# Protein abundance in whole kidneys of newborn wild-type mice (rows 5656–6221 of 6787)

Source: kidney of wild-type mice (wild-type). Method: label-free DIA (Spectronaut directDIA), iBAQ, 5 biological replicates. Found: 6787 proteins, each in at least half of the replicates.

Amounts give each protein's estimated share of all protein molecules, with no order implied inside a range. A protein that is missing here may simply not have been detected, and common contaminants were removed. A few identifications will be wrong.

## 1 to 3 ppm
2900026A02Rik [A0A1B0GR85]; Aasdhppt [Q9CQF6]; Acd [Q5EE38]; Acnat1 [A2AKK5]; Acvr1 [P37172]; Adam23 [Q9R1V7]; Adap1 [E9PY16]; Adarb1 [Q91ZS8]; Adcy5 [P84309]; Aebp2 [Q9Z248]; Afap1l1 [Q8BZI0]; Afmid [Q8K4H1]; Agpat2 [Q8K3K7]; Akap11 [E9Q777]; Akt3 [Q9WUA6]; Alox15 [P39654]; Ammecr1 [Q9JHT5]; Angpt2 [O35608]; Ankrd50 [F7BE84]; Ap3m2 [Q8R2R9]; Ap4e1 [Q80V94]; Ap5b1 [Q3TAP4]; Apba3 [O88888]; Arel1 [Q8CHG5]; Arhgap31 [A6X8Z5]; Arhgap32 [Q811P8]; Arid3a [Q62431]; Arid4b [A2CG63].
Ark2n [Q8BH50]; Armc9 [Q9D2I5]; Arrb2 [Q91YI4]; Art4 [Q9CRA0]; Asb6 [Q91ZU1]; Atg101 [Q9D8Z6]; Atg9a [Q68FE2]; Atl1 [Q8BH66]; Atn1 [O35126]; Atp12a [Q9Z1W8]; Atrnl1 [Q6A051]; Bap1 [Q99PU7]; Baz2b [A2AUY4]; Bbc3 [Q99ML1]; Bche [Q03311]; Bcl2l2 [P70345]; Birc5 [O70201]; Bltp2 [Q5SYL3]; Blzf1 [Q8R2X8]; Borcs6 [Q9D6W8]; Brpf3 [B2KF05]; Brwd3 [A2AHJ4]; C1qtnf12 [Q8R2Z0]; C2cd3 [Q52KB6]; Cabin1 [G3X8Q1]; Camk1d [Q8BW96]; Casc3 [Q8K3W3]; Casd1 [Q7TN73].
Cby1 [Q9D1C2]; Ccdc160 [Q3UYG1]; Ccnd1 [P25322]; Ccnd2 [P30280]; Ccnl2 [Q9JJA7]; Ccnt2 [Q7TQK0]; Cdca3 [Q99M54]; Cdr2l [A2A6T1]; Cdyl2 [Q9D5D8]; Cela3b [Q9CQ52]; Celsr1 [O35161]; Cenpb [P27790]; Cenpc [P49452]; Cep128 [Q8BI22]; Cep20 [Q9CZS3]; Cep68 [Q8C0D9]; Chd6 [A3KFM7]; Chic2 [Q9D9G3]; Chpf [Q6IQX7]; Chst12 [Q99LL3]; Clcnka [Q9WUB7]; Cldn19 [Q9ET38]; Cldn8 [Q9Z260]; Clmp [Q8R373]; Clspn [Q80YR7]; Cnksr1 [A2A9K7]; Cnst [Q8CBC4]; Cpn2 [Q9DBB9].
Cpxm1 [Q9Z100]; Crb2 [Q80YA8]; Ctsf [Q9R013]; Cttnbp2 [B9EJA2]; Cwh43 [Q91YL7]; Cyp27a1 [Q9DBG1]; Cyp46a1 [Q9WVK8]; Cyp4b1 [Q64462]; Daam2 [Q80U19]; Dcaf10 [A2AKB9]; Dcpp1 [L7N1X9]; Dcun1d2 [Q8BZJ7]; Ddr1 [Q03146]; Derpc [P0CG14]; Dgkd [E9PUQ8]; Dgkh [A0A2I3BQ48]; Dhdds [Q99KU1]; Dhrsx [Q8VBZ0]; Dnaaf9 [Q7TT23]; Dsc2 [P55292]; Dse [Q8BLI4]; Dusp12 [Q9D0T2]; Eaf1 [Q9D4C5]; Eapp [Q5BU09]; Edem2 [Q8BJT9]; Ednrb [P48302]; Efnb1 [P52795]; Efnb3 [O35393].
Efs [Q64355]; Egfl6 [Q9JJZ5]; Elk3 [P41971]; Elp5 [Q99L85]; Emsy [Q8BMB0]; Endov [Q8C9A2]; Enpp4 [Q8BTJ4]; Entpd6 [Q3U0P5]; Epb42 [P49222]; Epha4 [Q03137]; Esco2 [Q8CIB9]; Exph5 [Q0VAV2]; F11 [Q91Y47]; Fam110a [Q8R184]; Fam120b [Q6RI63]; Fam135a [A0A087WP54]; Fam20c [Q5MJS3]; Fam219b [Q14DQ1]; Fam221a [Q8C790]; Fastkd2 [Q922E6]; Fbrs [A0A1N9PTV1]; Fbxo9 [Q8BK06]; Fdft1 [P53798]; Ferry3 [Q91YN0]; Fgd1 [P52734]; Fgl2 [P12804]; Fhip2b [Q80YR2]; Fig4 [Q91WF7].
Fignl1 [Q8BPY9]; Fkrp [Q8CG64]; Flt4 [P35917]; Fry [A0A5F8MPN1]; Fv1 [P70213]; Galnt10 [Q6P9S7]; Galnt12 [Q8BGT9]; Galnt16 [Q9JJ61]; Gatad1 [Q920S3]; Gba2 [Q69ZF3]; Gdpgp1 [Q3TLS3]; Gimap8 [Q75N62]; Glce [Q9EPS3]; Gnaz [O70443]; Gpbp1 [Q6NXH3]; Gpcpd1 [Q8C0L9]; Gpn3 [Q9D3W4]; Grap [Q9CX99]; Gstm4 [Q8R5I6]; Gtdc1 [Q8BW56]; Hace1 [Q3U0D9]; Haus7 [Q8BKT8]; Haus8 [Q99L00]; Hcfc2 [Q9D968]; Heatr6 [Q6P1G0]; Herc2 [Q4U2R1]; Herpud2 [Q9JJC9]; Hpgd [Q8VCC1].
Hspa1l [P16627]; Hspb7 [P35385]; Hycc1 [Q6P9N1]; Ice1 [E9Q286]; Ifi204 [P0DOV2]; Ifi30 [Q9ESY9]; Ift56 [Q8BS45]; Ift80 [Q8K057]; Igdcc4 [Q9EQS9]; Igsf10 [Q3V1M1]; Il6st [Q00560]; Ina [P46660]; Ing1 [Q9QXV3]; Ing5 [Q9D8Y8]; Inpp4a [D3YUL8]; Inpp5e [Q9JII1]; Isg20 [Q9JL16]; Itgb4 [A2A863]; Itpr2 [Q9Z329]; Jade1 [Q6ZPI0]; Kat5 [Q8CHK4]; Kbtbd4 [Q8R179]; Kctd18 [E0CZ26]; Kctd6 [Q8BNL5]; Kdelr3 [Q8R1L4]; Kdm1b [Q8CIG3]; Kdr [P35918]; Kif20a [P97329].
Kifc3 [O35231]; Klhdc10 [Q6PAR0]; Klhl25 [Q8R2P1]; Klhl3 [E0CZ16]; Klkb1 [P26262]; Kmt2a [P55200]; L3mbtl3 [Q8BLB7]; Lcat [P16301]; Lin54 [Q571G4]; Loxl2 [P58022]; Lrp4 [Q8VI56]; Lrrc14 [Q8VC16]; Lrrc42 [Q8R2U7]; Lrrc8c [Q8R502]; Lrrk2 [Q5S006]; Lsm11 [Q8BUV6]; Lzts2 [Q91YU6]; Magi1 [Q6RHR9]; Man1c1 [Q6NXK9]; Map3k1 [F8VQ72]; Map3k2 [G5E8L8]; Map3k20 [Q9ESL4]; Map4k2 [Q61161]; Mapk11 [Q9WUI1]; Mapk8ip3 [K3W4S4]; Mapkapk3 [Q3UMW7]; Marchf7 [Q9WV66]; Marf1 [Q8BJ34].
Mark1 [Q8VHJ5]; Matn1 [P51942]; Mbl2 [P41317]; Med13 [Q5SWW4]; Med26 [Q7TN02]; Mettl18 [Q9CZ09]; Mettl23 [A2AA28]; Mgat4b [Q812F8]; Mgat5 [Q8R4G6]; Miga1 [Q4QQM5]; Mmp8 [O70138]; Mocs1 [Q5RKZ7]; Mpv17l2 [Q8VIK2]; Msr1 [A0A1B0GRS5]; mt-Nd2 [P03893]; Mtfmt [Q9D799]; Mthfd2l [D3YZG8]; Mtmr7 [Q9Z2C9]; Mutyh [Q99P21]; Myl6b [Q8CI43]; Myo5c [E9Q1F5]; Nacc2 [Q9DCM7]; Nadsyn1 [Q711T7]; Ndn [P25233]; Ndst1 [Q3UHN9]; Nek8 [Q91ZR4]; Nepro [Q8R2U2]; Net1 [Q9Z206].
Nfatc2 [Q60591]; Nfrkb [Q6PIJ4]; Nhsl1 [A0A140LIZ7]; Nkap [Q9D0F4]; Nlgn2 [Q69ZK9]; Nme6 [O88425]; Nom1 [Q3UFM5]; Notch1 [Q01705]; Nprl2 [Q9WUE4]; Nrbf2 [Q8VCQ3]; Nsmaf [O35242]; Nufip1 [Q9QXX8]; Nupl2 [E9QL43]; Ogfrl1 [Q8VE52]; Ogg1 [O08760]; Oma1 [Q9D8H7]; Orc1 [Q9Z1N2]; Ostc [Q78XF5]; Paat [Q9D2Q3]; Pank2 [Q7M753]; Panx1 [Q9JIP4]; Parp14 [Q2EMV9]; Pcdhgb7 [Q91XX3]; Pcsk9 [Q80W65]; Pde4c [Q3UEI1]; Pde5a [Q8CG03]; Pdk4 [O70571]; Pex13 [Q9D0K1].
Pggt1b [Q8BUY9]; Phkb [Q7TSH2]; Phkg2 [Q9DB30]; Phospho1 [Q8R2H9]; Pi16 [Q9ET66]; Pibf1 [E9Q6K3]; Pikfyve [Q9Z1T6]; Pitpnm1 [O35954]; Pkp3 [Q9QY23]; Pla1a [Q8VI78]; Pla2g6 [P97819]; Pla2r1 [Q62028]; Plat [P11214]; Plcl2 [Q8K394]; Pld4 [Q8BG07]; Plekha3 [Q9ERS4]; Plekha8 [Q80W71]; Pnck [Q9QYK9]; Pnkd [Q69ZP3]; Polr3g [Q6NXY9]; Ppcdc [Q8BZB2]; Ppp1r12b [A0A571BGD8]; Ppp1r13l [Q5I1X5]; Ppp1r35 [Q9D8C8]; Ppp1r3d [A2AJW4]; Ppp2r5b [Q6PD28]; Prag1 [Q571I4]; Prkch [P23298].
Prkcz [Q02956]; Prkd1 [Q62101]; Prodh2 [Q8VCZ9]; Pros1 [Q08761]; Proser2 [Q8C5R2]; Prr11 [Q8BHE0]; Prr36 [E9PV26]; Prr5l [A2AVJ5]; Pten [O08586]; Pth1r [P41593]; Ptpn3 [A2ALK8]; Ptpru [B1AUH1]; Uncharacterized protein C9orf85 homolog (Q9CQ90); Glutaredoxin-like protein C5orf63 homolog (Q9CWB7); R3hcc1l [Q8BJM3]; Rab20 [P35295]; Rab3b [Q9CZT8]; Rab3d [P35276]; Ranbp6 [Q8BIV3]; Rasa2 [P58069]; Rasgrp2 [Q9QUG9]; Rbfa [Q6P3B9]; Rbm45 [Q8BHN5]; Rbm4b [Q8VE92]; Rest [Q8VIG1]; Retreg1 [Q8VE91]; Rexo1 [Q7TT28]; Rflnb [Q5SVD0].
Rgs3 [Q9DC04]; Rhobtb3 [Q9CTN4]; Rin1 [A0A2C9F2A2]; Rlig1 [Q8BHN7]; Rmc1 [Q8VC42]; Rnf149 [Q3U2C5]; Rnf169 [E9Q7F2]; Rnf6 [Q9DBU5]; Rnpepl1 [G5E872]; Ror1 [Q9Z139]; Rrm2b [Q6PEE3]; Rsbn1 [Q80T69]; Rsbn1l [D3Z0K6]; S100a6 [P14069]; S1pr1 [O08530]; Sapcd2 [Q9D818]; Scap [Q6GQT6]; Scnn1g [Q9WU39]; Sdhaf3 [Q8BQU3]; Sdk1 [Q3UH53]; Sdk2 [Q6V4S5]; Sema3c [Q62181]; Serpini1 [O35684]; Sesn3 [Q9CYP7]; Setd1b [Q8CFT2]; Setx [A2AKX3]; Sgms1 [Q8VCQ6]; Sh2d3c [Q9QZS8].
Sh3pxd2a [O89032]; Shb [Q6PD21]; Shcbp1 [Q9Z179]; Shprh [Q7TPQ3]; Shq1 [Q7TMX5]; Sidt2 [E0CXC7]; Ska2 [Q9CR46]; Ska3 [Q8C263]; Slc16a4 [Q8R0M8]; Slc16a7 [O70451]; Slc25a19 [Q9DAM5]; Slc25a40 [Q8BGP6]; Slc25a42 [Q8R0Y8]; Slc26a11 [Q80ZD3]; Slc26a2 [Q62273]; Slc2a3 [P32037]; Slc35c1 [Q8R2I1]; Slc35f2 [Q7TML3]; Slc38a3 [Q9DCP2]; Slc38a4 [Q8R1S9]; Slc5a9 [Q8VDT1]; Slc7a6os [Q7TPE5]; Slx4 [Q6P1D7]; Smoc2 [Q8CD91]; Sntb1 [Q99L88]; Sox18 [P43680]; Spin4 [Q8K1L2]; Spock2 [Q9ER58].
Spout1 [Q3UHX9]; Spta1 [P08032]; Sqle [P52019]; Srcin1 [A0A571BG39]; Srf [Q9JM73]; Ssh1 [Q76I79]; Ssh2 [Q5SW75]; St3gal1 [P54751]; St6galnac2 [P70277]; St6galnac3 [Q9WUV2]; Stat5b [P42232]; Strada [Q3UUJ4]; Suco [Q8C341]; Sult5a1 [Q91X36]; Syne1 [A0A1L1STC6]; Syne3 [Q4FZC9]; Tada2a [Q8CHV6]; Taf5l [Q91WQ5]; Tarbp1 [E9Q368]; Tbc1d24 [Q3UUG6]; Tceal1 [Q921P9]; Tcp11l1 [Q8BTG3]; Tctn2 [Q2MV57]; Thbs2 [Q03350]; Thumpd2 [Q9CZB3]; Tmem102 [Q3UPR7]; Tmem186 [Q9CR76]; Tmem222 [Q8BVA2].
Tmigd1 [Q9D7L8]; Tmppe [D3Z286]; Tnfaip1 [O70479]; Tnrc6a [Q3UHK8]; Topbp1 [Q6ZQF0]; Topors [Q80Z37]; Tor3a [Q9ER38]; Tor4a [Q8BH02]; Tppp [Q7TQD2]; Traf3ip1 [Q149C2]; Traf6 [P70196]; Trim27 [Q62158]; Trim41 [Q5NCC3]; Tro [Q6DIC6]; Trpm4 [Q7TN37]; Tshz2 [Q68FE9]; Tspan33 [Q8R3S2]; Tstd2 [Q3U269]; Ttc3 [G5E8T2]; Ttc8 [Q8VD72]; Ttc9 [Q3V038]; Ttpal [Q9D3D0]; Txndc16 [Q7TN22]; Tyw3 [Q8BSA9]; Ube3b [Q9ES34]; Ubn1 [Q4G0F8]; Ugcg [O88693]; Upf3a [Q3ULJ3].
Utp14b [Q6EJB6]; Uvssa [Q9D479]; Vat1l [Q80TB8]; Vav3 [Q9R0C8]; Veph1 [A1A535]; Wdr47 [Q8CGF6]; Wdr73 [Q9CWR1]; Wdsub1 [Q9D0I6]; Whr1 [Q9JHN8]; Wnk4 [Q80UE6]; Wrap53 [Q8VC51]; Wtip [Q7TQJ8]; Wwc1 [Q5SXA9]; Yipf4 [Q8C407]; Ypel5 [P62700]; Zbtb11 [G5E8B9]; Zbtb2 [Q3V3W4]; Zbtb20 [Q8K0L9]; Zbtb33 [Q8BN78]; Zbtb46 [Q8BID6]; Zcchc2 [Q69ZB8]; Zdhhc21 [Q9D270]; Zdhhc7 [Q91WU6]; Zfp180 [Q6NZI9]; Zfp292 [Q9Z2U2]; Zfp334 [A2A4U6]; Zfyve26 [Q5DU37]; Zim1 [Q8C393].
Zmym5 [Q3U2E2]; Znf462 [B1AWL2]; Znf521 [Q6KAS7]; Znf579 [Q80VM4]; Znf608 [Q56A10]; Znf654 [Q9DAU9]; Znf703 [P0CL69]; Znf787 [Q8BIF9]; Zscan18 [E9PUD6]; Zswim9 [A0A0R4J1C4].

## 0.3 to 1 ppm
Adam19 [O35674]; Afg2b [A0A7N9VSG0]; Alox12 [P39655]; Anxa9 [Q9JHQ0]; Arhgef26 [D3YYY8]; Brwd1 [Q921C3]; Caap1 [Q8VDY9]; Ccdc80 [Q8R2G6]; Cdc37l1 [Q9CZP7]; Cdca2 [Q14B71]; Ces1f [Q91WU0]; Col10a1 [Q05306]; Dennd1b [Q3U1T9]; Dph2 [Q9CR25]; Dtl [Q3TLR7]; Dtwd1 [Q9D8U7]; Eeig1 [Q78T81]; Emx1 [Q04742]; Ets1 [P27577]; Ext1 [P97464]; Fbh1 [Q8K2I9]; Fbxo46 [Q8BG80]; Fkbpl [O35450]; Hkdc1 [Q91W97]; Hpgds [Q9JHF7]; Hsd3b7 [Q9EQC1].
Inka1 [Q9CX62]; Irgm2 [A0A140LIF8]; Kcnk1 [O08581]; Kctd1 [E9Q6T9]; Kctd3 [Q8BFX3]; Kif5c [P28738]; Lins1 [Q3U1D0]; Lpar1 [P61793]; Marveld2 [Q3UZP0]; Mbtps1 [Q9WTZ2]; Melk [Q61846]; Mib2 [Q8R516]; Mindy3 [Q9CV28]; Mllt3 [A2AM29]; Mtcl1 [Q3UHU5]; Mynn [Q99MD8]; Ncf2 [O70145]; Neil1 [Q8K4Q6]; Nhsl2 [B1AXH1]; Pcgf1 [Q8R023]; Pcgf2 [P23798]; Pear1 [Q8VIK5]; Peli1 [Q8C669]; Pex39 [Q9D727]; Pias3 [O54714]; Ppm1d [Q9QZ67].
Ppp1r16a [Q923M0]; Rad1 [Q9QWZ1]; Rfxap [Q8VCG9]; Rgs10 [Q9CQE5]; Rhbdf1 [Q6PIX5]; Rin2 [Q9D684]; Rlf [A2A7F4]; S1pr3 [Q9Z0U9]; Scmh1 [Q8K214]; Sdccag8 [Q80UF4]; Secisbp2 [Q3U1C4]; Shank2 [D3Z5K8]; Shpk [Q9D5J6]; Slc22a22 [Q8R0S9]; Smcr8 [Q3UMB5]; Stmn2 [P55821]; Sugp2 [Q8CH09]; Tet3 [Q8BG87]; Them6 [Q80ZW2]; Tmem132a [Q922P8]; Tmod1 [P49813]; Ttc7b [E9Q6P5]; Xaf1 [Q5NBU8]; Zc3h7a [E9PWW6]; Zfp111 [Q99K53]; Zfp445 [A0A1L1SQ84].
Znf467 [Q8JZL0]; Znf496 [Q5SXI5].